**APZ42_017648 – Exportin-1, Daphnia magna**

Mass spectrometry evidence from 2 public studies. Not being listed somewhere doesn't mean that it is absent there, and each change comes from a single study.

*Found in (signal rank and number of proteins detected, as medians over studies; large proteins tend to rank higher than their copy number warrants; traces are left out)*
• gut [#1100 of 5000 (1 study)]
• whole body [#1100 of 4400 (1 study)]
• whole organism [#1100 of 2300 (1 study)]